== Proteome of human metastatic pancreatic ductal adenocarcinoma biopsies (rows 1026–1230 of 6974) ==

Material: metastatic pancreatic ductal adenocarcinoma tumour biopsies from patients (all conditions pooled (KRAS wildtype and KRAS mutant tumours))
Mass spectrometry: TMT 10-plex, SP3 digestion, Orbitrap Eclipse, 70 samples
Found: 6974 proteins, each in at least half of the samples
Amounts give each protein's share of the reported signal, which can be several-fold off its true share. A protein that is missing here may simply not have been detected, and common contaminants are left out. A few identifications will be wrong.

RAD23B (UV excision repair protein RAD23 homolog B) [P54727]: 150 ppm; RNF213 (E3 ubiquitin-protein ligase RNF213) [Q63HN8]: 150 ppm; SMARCA5 (SWI/SNF-related matrix-associated actin-dependent regulator of chromatin subfamily A member 5) [O60264]: 150 ppm; ETFDH (Electron transfer flavoprotein-ubiquinone oxidoreductase, mitochondrial) [Q16134]: 150 ppm; RUVBL2 (RuvB-like 2) [Q9Y230]: 150 ppm; RMDN3 (Regulator of microtubule dynamics protein 3) [Q96TC7]: 150 ppm; PON2 (Serum paraoxonase/arylesterase 2) [Q15165]: 150 ppm; STRAP (Serine-threonine kinase receptor-associated protein) [Q9Y3F4]: 150 ppm; CAB39 (Calcium-binding protein 39) [Q9Y376]: 150 ppm; CAV1 (Caveolin-1) [Q03135]: 150 ppm; PSME4 (Proteasome activator complex subunit 4) [Q14997]: 150 ppm; SERPINB6 (Serpin B6) [P35237]: 150 ppm; ACOT7 (Cytosolic acyl coenzyme A thioester hydrolase) [O00154]: 150 ppm; DRG1 (Developmentally-regulated GTP-binding protein 1) [Q9Y295]: 150 ppm; HAAO (3-hydroxyanthranilate 3,4-dioxygenase) [P46952]: 140 ppm; PKP3 (Plakophilin-3) [Q9Y446]: 140 ppm; TPMT (Thiopurine S-methyltransferase) [P51580]: 140 ppm; NDST1 (Bifunctional heparan sulfate N-deacetylase/N-sulfotransferase 1) [P52848]: 140 ppm; PSAT1 (Phosphoserine aminotransferase) [Q9Y617]: 140 ppm; CNN2 (Calponin-2) [Q99439]: 140 ppm; RUVBL1 (RuvB-like 1) [Q9Y265]: 140 ppm; PACSIN2 (Protein kinase C and casein kinase substrate in neurons protein 2) [Q9UNF0]: 140 ppm; COLGALT1 (Procollagen galactosyltransferase 1) [Q8NBJ5]: 140 ppm; EML2 (Echinoderm microtubule-associated protein-like 2) [O95834]: 140 ppm; GSTP1 (Glutathione S-transferase P) [P09211]: 140 ppm; ITGB2 (Integrin beta-2) [P05107]: 140 ppm.
RCC1 (Regulator of chromosome condensation) [P18754]: 140 ppm; LYN (Tyrosine-protein kinase Lyn) [P07948]: 140 ppm; SHMT2 (Serine hydroxymethyltransferase, mitochondrial) [P34897]: 140 ppm; RBM14 (RNA-binding protein 14) [Q96PK6]: 140 ppm; GYS2 (Glycogen [starch] synthase, liver) [P54840]: 140 ppm; SCRN1 (Secernin-1) [Q12765]: 140 ppm; CPT1A (Carnitine O-palmitoyltransferase 1, liver isoform) [P50416]: 140 ppm; GMDS (GDP-mannose 4,6 dehydratase) [O60547]: 140 ppm; SF3A1 (Splicing factor 3A subunit 1) [Q15459]: 140 ppm; AHNAK2 (Protein AHNAK2) [Q8IVF2]: 140 ppm; DNAJC3 (DnaJ homolog subfamily C member 3) [Q13217]: 140 ppm; EHD2 (EH domain-containing protein 2) [Q9NZN4]: 140 ppm; CCDC124 (Coiled-coil domain-containing protein 124) [Q96CT7]: 140 ppm; EIF3I (Eukaryotic translation initiation factor 3 subunit I) [Q13347]: 140 ppm; EEF1B2 (Elongation factor 1-beta) [P24534]: 140 ppm; S100A4 (Protein S100-A4) [P26447]: 140 ppm; SUMO2 (Small ubiquitin-related modifier 2) [P61956]: 140 ppm; C7orf25 (UPF0415 protein C7orf25) [Q9BPX7]: 140 ppm; DMGDH (Dimethylglycine dehydrogenase, mitochondrial) [Q9UI17]: 140 ppm; NDUFS1 (NADH-ubiquinone oxidoreductase 75 kDa subunit, mitochondrial) [P28331]: 140 ppm; MYO9B (Unconventional myosin-IXb) [Q13459]: 140 ppm; TES (Testin) [Q9UGI8]: 140 ppm; PDHB (Pyruvate dehydrogenase E1 component subunit beta, mitochondrial) [P11177]: 140 ppm; GALK1 (Galactokinase) [P51570]: 140 ppm; S100A2 (Protein S100-A2) [P29034]: 140 ppm; LETM1 (Mitochondrial proton/calcium exchanger protein) [O95202]: 140 ppm.
H3-7 (Histone H3-7) [Q5TEC6]: 140 ppm; AHCYL1 (S-adenosylhomocysteine hydrolase-like protein 1) [O43865]: 140 ppm; CCT7 (T-complex protein 1 subunit eta) [Q99832]: 140 ppm; RPS27 (Small ribosomal subunit protein eS27) [P42677]: 140 ppm; C2 (Complement C2) [P06681]: 140 ppm; TBCB (Tubulin-folding cofactor B) [Q99426]: 140 ppm; PEPD (Xaa-Pro dipeptidase) [P12955]: 140 ppm; MAP1S (Microtubule-associated protein 1S) [Q66K74]: 140 ppm; SMC1A (Structural maintenance of chromosomes protein 1A) [Q14683]: 140 ppm; CRP (C-reactive protein) [P02741]: 140 ppm; CCAR2 (Cell cycle and apoptosis regulator protein 2) [Q8N163]: 140 ppm; CHDH (Choline dehydrogenase, mitochondrial) [Q8NE62]: 140 ppm; SH3GL1 (Endophilin-A2) [Q99961]: 140 ppm; SNX1 (Sorting nexin-1) [Q13596]: 140 ppm; DNAJC8 (DnaJ homolog subfamily C member 8) [O75937]: 140 ppm; ABCD3 (ATP-binding cassette sub-family D member 3) [P28288]: 140 ppm; DDX21 (Nucleolar RNA helicase 2) [Q9NR30]: 140 ppm; ALOX5 (Polyunsaturated fatty acid 5-lipoxygenase) [P09917]: 140 ppm; ANXA11 (Annexin A11) [P50995]: 140 ppm; PDS5B (Sister chromatid cohesion protein PDS5 homolog B) [Q9NTI5]: 140 ppm; PFKM (ATP-dependent 6-phosphofructokinase, muscle type) [P08237]: 140 ppm; TINAGL1 (Tubulointerstitial nephritis antigen-like) [Q9GZM7]: 140 ppm; DDX52 (Probable ATP-dependent RNA helicase DDX52) [Q9Y2R4]: 140 ppm; CPPED1 (Serine/threonine-protein phosphatase CPPED1) [Q9BRF8]: 140 ppm; LUC7L2 (Putative RNA-binding protein Luc7-like 2) [Q9Y383]: 140 ppm; LARS1 (Leucine--tRNA ligase, cytoplasmic) [Q9P2J5]: 140 ppm.
EEA1 (Early endosome antigen 1) [Q15075]: 140 ppm; TUBB3 (Tubulin beta-3 chain) [Q13509]: 140 ppm; HACD3 (Very-long-chain (3R)-3-hydroxyacyl-CoA dehydratase 3) [Q9P035]: 140 ppm; ALDH18A1 (Delta-1-pyrroline-5-carboxylate synthase) [P54886]: 130 ppm; TWF2 (Twinfilin-2) [Q6IBS0]: 130 ppm; CMPK1 (UMP-CMP kinase) [P30085]: 130 ppm; SPG7 (Mitochondrial inner membrane m-AAA protease component paraplegin) [Q9UQ90]: 130 ppm; HIBCH (3-hydroxyisobutyryl-CoA hydrolase, mitochondrial) [Q6NVY1]: 130 ppm; IVD (Isovaleryl-CoA dehydrogenase, mitochondrial) [P26440]: 130 ppm; SPCS2 (Signal peptidase complex subunit 2) [Q15005]: 130 ppm; OLFM4 (Olfactomedin-4) [Q6UX06]: 130 ppm; NSDHL (Sterol-4-alpha-carboxylate 3-dehydrogenase, decarboxylating) [Q15738]: 130 ppm; TUBB6 (Tubulin beta-6 chain) [Q9BUF5]: 130 ppm; HCLS1 (Hematopoietic lineage cell-specific protein) [P14317]: 130 ppm; SLC2A2 (Solute carrier family 2, facilitated glucose transporter member 2) [P11168]: 130 ppm; DNAJB1 (DnaJ homolog subfamily B member 1) [P25685]: 130 ppm; ARFGAP3 (ADP-ribosylation factor GTPase-activating protein 3) [Q9NP61]: 130 ppm; MYLK (Myosin light chain kinase, smooth muscle) [Q15746]: 130 ppm; STIM1 (Stromal interaction molecule 1) [Q13586]: 130 ppm; CSRP2 (Cysteine and glycine-rich protein 2) [Q16527]: 130 ppm; OSBP (Oxysterol-binding protein 1) [P22059]: 130 ppm; PPP5C (Serine/threonine-protein phosphatase 5) [P53041]: 130 ppm; LRPAP1 (Alpha-2-macroglobulin receptor-associated protein) [P30533]: 130 ppm; TIMM44 (Mitochondrial import inner membrane translocase subunit TIM44) [O43615]: 130 ppm; CNP (2',3'-cyclic-nucleotide 3'-phosphodiesterase) [P09543]: 130 ppm; PPM1B (Protein phosphatase 1B) [O75688]: 130 ppm.
PDCD4 (Programmed cell death protein 4) [Q53EL6]: 130 ppm; GPT (Alanine aminotransferase 1) [P24298]: 130 ppm; SLK (STE20-like serine/threonine-protein kinase) [Q9H2G2]: 130 ppm; TCEA1 (Transcription elongation factor A protein 1) [P23193]: 130 ppm; MYL11 (Myosin regulatory light chain 11) [Q96A32]: 130 ppm, detected in 60 of 70; MMP9 (Matrix metalloproteinase-9) [P14780]: 130 ppm; RPL36A (Large ribosomal subunit protein eL42) [P83881]: 130 ppm; ATAD3A (ATPase family AAA domain-containing protein 3A) [Q9NVI7]: 130 ppm; SNTB1 (Beta-1-syntrophin) [Q13884]: 130 ppm; FLOT1 (Flotillin-1) [O75955]: 130 ppm; FKBP10 (Peptidyl-prolyl cis-trans isomerase FKBP10) [Q96AY3]: 130 ppm; ENAH (Protein enabled homolog) [Q8N8S7]: 130 ppm; CYP2A6 (Cytochrome P450 2A6) [P11509]: 130 ppm; IGF2BP3 (Insulin-like growth factor 2 mRNA-binding protein 3) [O00425]: 130 ppm; KHSRP (Far upstream element-binding protein 2) [Q92945]: 130 ppm; RPS17 (Small ribosomal subunit protein eS17) [P08708]: 130 ppm; AKR1A1 (Aldo-keto reductase family 1 member A1) [P14550]: 130 ppm; TRA2B (Transformer-2 protein homolog beta) [P62995]: 130 ppm; H2AC20 (Histone H2A type 2-C) [Q16777]: 130 ppm; VPS4B (Vacuolar protein sorting-associated protein 4B) [O75351]: 130 ppm; SNX5 (Sorting nexin-5) [Q9Y5X3]: 130 ppm; SRP72 (Signal recognition particle subunit SRP72) [O76094]: 130 ppm; TACSTD2 (Tumor-associated calcium signal transducer 2) [P09758]: 130 ppm; ETF1 (Eukaryotic peptide chain release factor subunit 1) [P62495]: 130 ppm; CYFIP1 (Cytoplasmic FMR1-interacting protein 1) [Q7L576]: 130 ppm; IGHG3 (Immunoglobulin heavy constant gamma 3) [P01860]: 130 ppm.
RPS13 (Small ribosomal subunit protein uS15) [P62277]: 130 ppm; TFRC (Transferrin receptor protein 1) [P02786]: 130 ppm; USP9X (Ubiquitin carboxyl-terminal hydrolase 9X) [Q93008]: 130 ppm; PLOD2 (Procollagen-lysine,2-oxoglutarate 5-dioxygenase 2) [O00469]: 130 ppm; IARS1 (Isoleucine--tRNA ligase, cytoplasmic) [P41252]: 130 ppm; CPNE1 (Copine-1) [Q99829]: 130 ppm; EHD1 (EH domain-containing protein 1) [Q9H4M9]: 130 ppm; CBX1 (Chromobox protein homolog 1) [P83916]: 130 ppm; MVD (Diphosphomevalonate decarboxylase) [P53602]: 130 ppm; SNRNP70 (U1 small nuclear ribonucleoprotein 70 kDa) [P08621]: 130 ppm; SRSF2 (Serine/arginine-rich splicing factor 2) [Q01130]: 130 ppm; ICAM1 (Intercellular adhesion molecule 1) [P05362]: 130 ppm; GNMT (Glycine N-methyltransferase) [Q14749]: 130 ppm; MISP (Mitotic interactor and substrate of PLK1) [Q8IVT2]: 130 ppm; HAO1 (2-Hydroxyacid oxidase 1) [Q9UJM8]: 130 ppm; GART (Trifunctional purine biosynthetic protein adenosine-3) [P22102]: 120 ppm; EIF4G2 (Eukaryotic translation initiation factor 4 gamma 2) [P78344]: 120 ppm; EIF4A3 (Eukaryotic initiation factor 4A-III) [P38919]: 120 ppm; NIBAN2 (Protein Niban 2) [Q96TA1]: 120 ppm; ITIH3 (Inter-alpha-trypsin inhibitor heavy chain H3) [Q06033]: 120 ppm; OGN (Mimecan) [P20774]: 120 ppm; IDE (Insulin-degrading enzyme) [P14735]: 120 ppm; ACADS (Short-chain specific acyl-CoA dehydrogenase, mitochondrial) [P16219]: 120 ppm; GMPR2 (GMP reductase 2) [Q9P2T1]: 120 ppm; DHX30 (ATP-dependent RNA helicase DHX30) [Q7L2E3]: 120 ppm; CTH (Cystathionine gamma-lyase) [P32929]: 120 ppm.
IMUP (Immortalization up-regulated protein) [Q9GZP8]: 120 ppm; COX4I1 (Cytochrome c oxidase subunit 4 isoform 1, mitochondrial) [P13073]: 120 ppm; TXNRD1 (Thioredoxin reductase 1, cytoplasmic) [Q16881]: 120 ppm; FERMT3 (Fermitin family homolog 3) [Q86UX7]: 120 ppm; RALGAPA1 (Ral GTPase-activating protein subunit alpha-1) [Q6GYQ0]: 120 ppm; SLC2A3 (Solute carrier family 2, facilitated glucose transporter member 3) [P11169]: 120 ppm; ASGR2 (Asialoglycoprotein receptor 2) [P07307]: 120 ppm; PSMD4 (26S proteasome non-ATPase regulatory subunit 4) [P55036]: 120 ppm; PRDX4 (Peroxiredoxin-4) [Q13162]: 120 ppm; SEC63 (Translocation protein SEC63 homolog) [Q9UGP8]: 120 ppm; RGN (Regucalcin) [Q15493]: 120 ppm; DCTN1 (Dynactin subunit 1) [Q14203]: 120 ppm; NSFL1C (NSFL1 cofactor p47) [Q9UNZ2]: 120 ppm; CYB5A (Cytochrome b5) [P00167]: 120 ppm; VAPA (Vesicle-associated membrane protein-associated protein A) [Q9P0L0]: 120 ppm; TJP1 (Tight junction protein 1) [Q07157]: 120 ppm; PRPF31 (U4/U6 small nuclear ribonucleoprotein Prp31) [Q8WWY3]: 120 ppm; MCCC2 (Methylcrotonoyl-CoA carboxylase beta chain, mitochondrial) [Q9HCC0]: 120 ppm; FAM114A1 (Protein NOXP20) [Q8IWE2]: 120 ppm; TM9SF2 (Transmembrane 9 superfamily member 2) [Q99805]: 120 ppm; TMEM109 (Voltage-gated monoatomic cation channel TMEM109) [Q9BVC6]: 120 ppm; EPS8L2 (Epidermal growth factor receptor kinase substrate 8-like protein 2) [Q9H6S3]: 120 ppm; CENPV (Centromere protein V) [Q7Z7K6]: 120 ppm; RPS15 (Small ribosomal subunit protein uS19) [P62841]: 120 ppm; FUCA1 (Tissue alpha-L-fucosidase) [P04066]: 120 ppm; PRPF40A (Pre-mRNA-processing factor 40 homolog A) [O75400]: 120 ppm.
ATP5PB (ATP synthase peripheral stalk subunit b, mitochondrial) [P24539]: 120 ppm; GPD1 (Glycerol-3-phosphate dehydrogenase [NAD(+)], cytoplasmic) [P21695]: 120 ppm; PIR (Pirin) [O00625]: 120 ppm; CRAT (Carnitine O-acetyltransferase) [P43155]: 120 ppm; TMF1 (TATA element modulatory factor) [P82094]: 120 ppm; RALYL (RNA-binding Raly-like protein) [Q86SE5]: 120 ppm; SF3B3 (Splicing factor 3B subunit 3) [Q15393]: 120 ppm; UPB1 (Beta-ureidopropionase) [Q9UBR1]: 120 ppm; TXNDC17 (Thioredoxin domain-containing protein 17) [Q9BRA2]: 120 ppm; SDHB (Succinate dehydrogenase [ubiquinone] iron-sulfur subunit, mitochondrial) [P21912]: 120 ppm; AGR3 (Anterior gradient protein 3) [Q8TD06]: 120 ppm; ARHGEF7 (Rho guanine nucleotide exchange factor 7) [Q14155]: 120 ppm; NOMO1 (BOS complex subunit NOMO1) [Q15155]: 120 ppm; MECP2 (Methyl-CpG-binding protein 2) [P51608]: 120 ppm; CAVIN2 (Caveolae-associated protein 2) [O95810]: 120 ppm; PTPN6 (Tyrosine-protein phosphatase non-receptor type 6) [P29350]: 120 ppm; SMC3 (Structural maintenance of chromosomes protein 3) [Q9UQE7]: 120 ppm; DBT (Lipoamide acyltransferase component of branched-chain alpha-keto acid dehydrogenase complex, mitochondrial) [P11182]: 120 ppm; PKP2 (Plakophilin-2) [Q99959]: 120 ppm; KHDRBS3 (KH domain-containing, RNA-binding, signal transduction-associated protein 3) [O75525]: 120 ppm; PLD3 (5'-3' exonuclease PLD3) [Q8IV08]: 120 ppm; PAK2 (Serine/threonine-protein kinase PAK 2) [Q13177]: 120 ppm; TGFB1I1 (Transforming growth factor beta-1-induced transcript 1 protein) [O43294]: 120 ppm.